Title: LOC123166279 ACB domain-containing protein in Triticum aestivum

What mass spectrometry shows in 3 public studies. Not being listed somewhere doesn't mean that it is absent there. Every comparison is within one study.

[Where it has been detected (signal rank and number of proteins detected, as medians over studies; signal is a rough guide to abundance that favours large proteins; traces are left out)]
- root  #350 of 6100 (1 study)
- leaf  #500 of 4100 (1 study)

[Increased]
- leaf rust (P. triticina race-1, 5 d) vs mock, in susceptible Thatcher [leaf apoplastic fluid of bread wheat (Triticum aestivum) seedlings]: 4.6-fold (n=3)